Title: Proteins of human brainstem (medulla oblongata) tissue from autopsies [1-222 of 4011]

Medulla oblongata tissue was taken at rapid autopsy from people who died with COVID-19 and from control autopsies, and profiled by label-free proteomics. The medulla is part of the brainstem, rich in myelinated fibre tracts that connect the brain with the spinal cord, and it contains the centres that control breathing and circulation. The study examined how the brain responds during severe systemic infection.

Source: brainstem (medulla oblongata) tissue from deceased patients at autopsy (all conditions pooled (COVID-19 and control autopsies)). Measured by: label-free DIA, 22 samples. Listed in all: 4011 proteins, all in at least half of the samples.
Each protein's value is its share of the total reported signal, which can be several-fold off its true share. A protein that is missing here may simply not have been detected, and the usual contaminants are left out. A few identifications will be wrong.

Symbol	Accession	Protein	Amount (%)
GFAP	P14136	Glial fibrillary acidic protein	15
PLP1	P60201	Myelin proteolipid protein	7.5
MBP	P02686	Myelin basic protein	4.4
GAPDH	P04406	Glyceraldehyde-3-phosphate dehydrogenase	4.2
TUBB4A/TUBB/TUBB4B/…	P04350	Tubulin beta-4A chain	2
CNP	P09543	2',3'-cyclic-nucleotide 3'-phosphodiesterase	1.8
NEFL	P07196	Neurofilament light polypeptide	1.6
TUBA1C	Q9BQE3	Tubulin alpha-1C chain	1.3
PKM	P14618	Pyruvate kinase PKM	1.2
ACTB/ACTG1	P60709	Actin, cytoplasmic 1	1.1
H4C1	P62805	Histone H4	0.89
CLDN11	O75508	Claudin-11	0.87
DPYSL2	Q16555	Dihydropyrimidinase-related protein 2	0.85
PMP2	P02689	Myelin P2 protein	0.83
NEFM	P07197	Neurofilament medium polypeptide	0.79
HBB	P68871	Hemoglobin subunit beta	0.75
LDHB	P07195	L-lactate dehydrogenase B chain	0.65
HBA1	P69905	Hemoglobin subunit alpha	0.65
CKB	P12277	Creatine kinase B-type	0.59
MOG	Q16653	Myelin-oligodendrocyte glycoprotein	0.58
POTEF/ACTB/ACTG1/…	A5A3E0	POTE ankyrin domain family member F	0.57
ATP5F1B	P06576	ATP synthase F(1) complex subunit beta, mitochondrial	0.57
ALDOC	P09972	Fructose-bisphosphate aldolase C	0.56
VCAN	P13611	Versican core protein	0.54
TUBAL3/TUBA4A/TUBA1C/…	A6NHL2	Tubulin alpha chain-like 3	0.53
HBD/HBB	P02042	Hemoglobin subunit delta	0.51
SLC25A5/SLC25A4/SLC25A6	P05141	ADP/ATP translocase 2	0.48
ALB	P02768	Albumin	0.48
MDH1	P40925	Malate dehydrogenase, cytoplasmic	0.48
HAPLN2	Q9GZV7	Hyaluronan and proteoglycan link protein 2	0.44
PEBP1	P30086	Phosphatidylethanolamine-binding protein 1	0.44
TUBA4A	P68366	Tubulin alpha-4A chain	0.41
ATP1B1	P05026	Sodium/potassium-transporting ATPase subunit beta-1	0.39
EEF1A2	Q05639	Elongation factor 1-alpha 2	0.38
ALDOA	P04075	Fructose-bisphosphate aldolase A	0.37
LDHA	P00338	L-lactate dehydrogenase A chain	0.35
ENO1	P06733	Alpha-enolase	0.34
PRDX2	P32119	Peroxiredoxin-2	0.34
ATP5F1A	P25705	ATP synthase F(1) complex subunit alpha, mitochondrial	0.33
HSPA8	P11142	Heat shock cognate 71 kDa protein	0.31
H2AC21	Q8IUE6	Histone H2A type 2-B	0.3
PRDX6	P30041	Peroxiredoxin-6	0.29
SLC25A3	Q00325	Solute carrier family 25 member 3	0.28
MT-CO2	P00403	Cytochrome c oxidase subunit 2	0.28
GNAO1	P09471	Guanine nucleotide-binding protein G(o) subunit alpha	0.28
PRDX1	Q06830	Peroxiredoxin-1	0.27
RAP1B/RAP1A	P61224	Ras-related protein Rap-1b	0.27
NEFH	P12036	Neurofilament heavy polypeptide	0.27
YWHAG	P61981	14-3-3 protein gamma	0.27
YWHAE	P62258	14-3-3 protein epsilon	0.26
QDPR	P09417	Dihydropteridine reductase	0.26
H1-4/H1-2	P10412	Histone H1.4	0.26
MOBP	Q13875	Myelin-associated oligodendrocyte basic protein	0.26
INA	Q16352	Alpha-internexin	0.24
GDI1	P31150	Rab GDP dissociation inhibitor alpha	0.23
PGAM1	P18669	Phosphoglycerate mutase 1	0.22
GLUD1/GLUD2	P00367	Glutamate dehydrogenase 1, mitochondrial	0.21
ATP1A2	P50993	Sodium/potassium-transporting ATPase subunit alpha-2	0.21
YWHAZ	P63104	14-3-3 protein zeta/delta	0.2
TPI1	P60174	Triosephosphate isomerase	0.2
UBA52	P62987	Ubiquitin-ribosomal protein eL40 fusion protein	0.19
CD9	P21926	CD9 antigen	0.19
ANXA5	P08758	Annexin A5	0.19
ATP1A3	P13637	Sodium/potassium-transporting ATPase subunit alpha-3	0.19
TRAP1	Q12931	Heat shock protein 75 kDa, mitochondrial	0.18
PGK1	P00558	Phosphoglycerate kinase 1	0.17
GPI	P06744	Glucose-6-phosphate isomerase	0.17
UCHL1	P09936	Ubiquitin carboxyl-terminal hydrolase isozyme L1	0.17
GPM6B	Q13491	Neuronal membrane glycoprotein M6-b	0.17
PPIA	P62937	Peptidyl-prolyl cis-trans isomerase A	0.16
GSN	P06396	Gelsolin	0.16
IGHG1	P01857	Immunoglobulin heavy constant gamma 1	0.16
CBR1	P16152	Carbonyl reductase [NADPH] 1	0.16
VIM	P08670	Vimentin	0.16
HSP90AA1	P07900	Heat shock protein HSP 90-alpha	0.16
ATP5MG	O75964	ATP synthase F(0) complex subunit g, mitochondrial	0.16
YWHAB	P31946	14-3-3 protein beta/alpha	0.15
RAC2/RAC3/RAC1	P15153	Ras-related C3 botulinum toxin substrate 2	0.15
FABP5	Q01469	Fatty acid-binding protein 5	0.15
HK1	P19367	Hexokinase-1	0.15
GOT2	P00505	Aspartate aminotransferase, mitochondrial	0.14
MAOB	P27338	Amine oxidase [flavin-containing] B	0.14
HSP90AB1	P08238	Heat shock protein HSP 90-beta	0.14
DPYSL3	Q14195	Dihydropyrimidinase-related protein 3	0.14
SEPTIN7	Q16181	Septin-7	0.14
CA2	P00918	Carbonic anhydrase 2	0.13
H3-7	Q5TEC6	Histone H3-7	0.13
PADI2	Q9Y2J8	Protein-arginine deiminase type-2	0.13
MDH2	P40926	Malate dehydrogenase, mitochondrial	0.13
MAP1B	P46821	Microtubule-associated protein 1B	0.13
SPTBN1	Q01082	Spectrin beta chain, non-erythrocytic 1	0.13
TKT	P29401	Transketolase	0.13
PGAM2/PGAM1	P15259	Phosphoglycerate mutase 2	0.12
HSPD1	P10809	60 kDa heat shock protein, mitochondrial	0.12
ATP1A1	P05023	Sodium/potassium-transporting ATPase subunit alpha-1	0.12
NCAM1	P13591	Neural cell adhesion molecule 1	0.12
NME1/NME2	P15531	Nucleoside diphosphate kinase A	0.12
THY1	P04216	Thy-1 membrane glycoprotein	0.12
ACTBL2	Q562R1	Beta-actin-like protein 2	0.12
PRDX5	P30044	Peroxiredoxin-5, mitochondrial	0.11
CNDP2	Q96KP4	Cytosolic non-specific dipeptidase	0.11
TUBB2A/TUBB2B	Q13885	Tubulin beta-2A chain	0.11
MAG	P20916	Myelin-associated glycoprotein	0.11
GOT1	P17174	Aspartate aminotransferase, cytoplasmic	0.11
TUBB	P07437	Tubulin beta chain	0.11
VAT1	Q99536	Synaptic vesicle membrane protein VAT-1 homolog	0.11
ATP6V1A	P38606	V-type proton ATPase catalytic subunit A	0.11
EEF1A1/EEF1A1P5	P68104	Elongation factor 1-alpha 1	0.11
ACOT7	O00154	Cytosolic acyl coenzyme A thioester hydrolase	0.11
COX4I1	P13073	Cytochrome c oxidase subunit 4 isoform 1, mitochondrial	0.1
ENO2	P09104	Gamma-enolase	0.1
VDAC1	P21796	Non-selective voltage-gated ion channel VDAC1	0.099
CTSD	P07339	Cathepsin D	0.099
GSTO1	P78417	Glutathione S-transferase omega-1	0.099
RTN3	O95197	Reticulon-3	0.099
VDAC2	P45880	Non-selective voltage-gated ion channel VDAC2	0.096
EPB41L3	Q9Y2J2	Band 4.1-like protein 3	0.096
MIF	P14174	Macrophage migration inhibitory factor	0.096
CD47	Q08722	Leukocyte surface antigen CD47	0.095
ATP5PO	P48047	ATP synthase peripheral stalk subunit OSCP, mitochondrial	0.094
PFN1	P07737	Profilin-1	0.092
LGALS1	P09382	Galectin-1	0.089
ANXA6	P08133	Annexin A6	0.089
STXBP1	P61764	Syntaxin-binding protein 1	0.089
SLC25A4/SLC25A6	P12235	ADP/ATP translocase 1	0.088
SEPTIN2	Q15019	Septin-2	0.088
ATP5F1C	P36542	ATP synthase F(1) complex subunit gamma, mitochondrial	0.087
TALDO1	P37837	Transaldolase	0.087
H2BC26	Q8N257	Histone H2B type 3-B	0.087
SIRT2	Q8IXJ6	NAD-dependent protein deacetylase sirtuin-2	0.086
COTL1	Q14019	Coactosin-like protein	0.086
ARHGDIA	P52565	Rho GDP-dissociation inhibitor 1	0.084
CS	O75390	Citrate synthase, mitochondrial	0.084
ARF3/ARF1	P61204	ADP-ribosylation factor 3	0.083
CKMT1A	P12532	Creatine kinase U-type, mitochondrial	0.083
SEPTIN8	Q92599	Septin-8	0.082
ATP5PB	P24539	ATP synthase peripheral stalk subunit b, mitochondrial	0.081
HSPA1L	P34931	Heat shock 70 kDa protein 1-like	0.081
CA1	P00915	Carbonic anhydrase 1	0.08
CD44	P16070	CD44 antigen	0.079
UQCRFS1	P47985	Cytochrome b-c1 complex subunit Rieske, mitochondrial	0.079
ACO2	Q99798	Aconitate hydratase, mitochondrial	0.078
PSAT1	Q9Y617	Phosphoserine aminotransferase	0.077
KRT8/VIM/KRT7/…	P05787	Keratin, type II cytoskeletal 8	0.077
HSPA1A/HSPA1B	P0DMV8	Heat shock 70 kDa protein 1A	0.077
ADH5	P11766	Alcohol dehydrogenase class-3	0.077
RHOC/RHOA	P08134	Rho-related GTP-binding protein RhoC	0.077
RAN	P62826	GTP-binding nuclear protein Ran	0.076
YWHAQ	P27348	14-3-3 protein theta	0.075
RAC3/RAC1	P60763	Ras-related C3 botulinum toxin substrate 3	0.075
ADAP1	O75689	Arf-GAP with dual PH domain-containing protein 1	0.075
ALDH7A1	P49419	Alpha-aminoadipic semialdehyde dehydrogenase	0.075
CD59	P13987	CD59 glycoprotein	0.075
SNCG	O76070	Gamma-synuclein	0.075
CRYAB	P02511	Alpha-crystallin B chain	0.074
RAB7A	P51149	Ras-related protein Rab-7a	0.074
PTPRZ1	P23471	Receptor-type tyrosine-protein phosphatase zeta	0.074
PLEC	Q15149	Plectin	0.073
RAB11A/RAB11B	P62491	Ras-related protein Rab-11A	0.073
AHCYL1/AHCYL2	O43865	S-adenosylhomocysteine hydrolase-like protein 1	0.073
H2BC12/H2BC5/H2BC4/…	O60814	Histone H2B type 1-K	0.073
CD81	P60033	CD81 antigen	0.073
ALDH2	P05091	Aldehyde dehydrogenase, mitochondrial	0.072
LANCL1	O43813	Glutathione S-transferase LANCL1	0.072
ALDH6A1	Q02252	Methylmalonate-semialdehyde/malonate-semialdehyde dehydrogenase [acylating], mitochondrial	0.072
TUFM	P49411	Elongation factor Tu, mitochondrial	0.072
CLTC	Q00610	Clathrin heavy chain 1	0.072
NSF	P46459	Vesicle-fusing ATPase	0.071
CNTN1	Q12860	Contactin-1	0.07
EPB41L2	O43491	Band 4.1-like protein 2	0.069
SCRN1	Q12765	Secernin-1	0.068
GJA1	P17302	Gap junction alpha-1 protein	0.068
CADM4	Q8NFZ8	Cell adhesion molecule 4	0.068
GPD1	P21695	Glycerol-3-phosphate dehydrogenase [NAD(+)], cytoplasmic	0.067
HSPA12A	O43301	Heat shock 70 kDa protein 12A	0.066
CEND1	Q8N111	Cell cycle exit and neuronal differentiation protein 1	0.066
TUBB3	Q13509	Tubulin beta-3 chain	0.066
WDR1	O75083	WD repeat-containing protein 1	0.064
BASP1	P80723	Brain acid soluble protein 1	0.064
HSPE1	P61604	10 kDa heat shock protein, mitochondrial	0.064
CKM/CKB	P06732	Creatine kinase M-type	0.064
SELENBP1	Q13228	Methanethiol oxidase	0.064
SOD1	P00441	Superoxide dismutase [Cu-Zn]	0.063
ATP1B2	P14415	Sodium/potassium-transporting ATPase subunit beta-2	0.063
H1-0	P07305	Histone H1.0	0.063
PFN2	P35080	Profilin-2	0.063
ACYP2	P14621	Acylphosphatase-2	0.063
NDRG2	Q9UN36	Protein NDRG2	0.063
SPTAN1	Q13813	Spectrin alpha chain, non-erythrocytic 1	0.063
MAPK1	P28482	Mitogen-activated protein kinase 1	0.062
TF	P02787	Serotransferrin	0.062
AKR1B1	P15121	Aldo-keto reductase family 1 member B1	0.061
YWHAH	Q04917	14-3-3 protein eta	0.061
PTGDS	P41222	Prostaglandin-H2 D-isomerase	0.06
PFKM	P08237	ATP-dependent 6-phosphofructokinase, muscle type	0.06
STX1B	P61266	Syntaxin-1B	0.06
GSTP1	P09211	Glutathione S-transferase P	0.059
SORD	Q00796	Sorbitol dehydrogenase	0.059
VDAC3	Q9Y277	Non-selective voltage-gated ion channel VDAC3	0.059
ANXA2	P07355	Annexin A2	0.059
AK1	P00568	Adenylate kinase isoenzyme 1	0.059
HEPACAM	Q14CZ8	Hepatic and glial cell adhesion molecule	0.058
HADHB	P55084	Trifunctional enzyme subunit beta, mitochondrial	0.057
TNR	Q92752	Tenascin-R	0.056
MSN	P26038	Moesin	0.056
LMNA	P02545	Prelamin-A/C	0.056
GNB1	P62873	Guanine nucleotide-binding protein G(I)/G(S)/G(T) subunit beta-1	0.055
CSRP1	P21291	Cysteine and glycine-rich protein 1	0.055
HSP90B1	P14625	Endoplasmin	0.055
UQCRC1	P31930	Cytochrome b-c1 complex subunit 1, mitochondrial	0.055
RAC1	P63000	Ras-related C3 botulinum toxin substrate 1	0.054
FSCN1	Q16658	Fascin	0.054
RTN4	Q9NQC3	Reticulon-4	0.054
OMG	P23515	Oligodendrocyte-myelin glycoprotein	0.054
PYGB	P11216	Glycogen phosphorylase, brain form	0.054
NFASC	O94856	Neurofascin	0.053
FBXO2	Q9UK22	F-box only protein 2	0.053
PYGM	P11217	Glycogen phosphorylase, muscle form	0.052
PRDX3	P30048	Thioredoxin-dependent peroxide reductase, mitochondrial	0.052
AQP4	P55087	Aquaporin-4	0.052
IMPA1	P29218	Inositol monophosphatase 1	0.052
GNA14/GNA11/GNAQ	O95837	Guanine nucleotide-binding protein subunit alpha-14	0.051

Astrocyte intermediate filament GFAP leads, followed by the myelin proteins PLP1, MBP, CNP, CLDN11, PMP2 and MOG and the three neurofilament subunits, which fits a tissue dominated by myelinated axon tracts. Hemoglobin chains and albumin rank high because autopsy brain is not perfused and retains blood.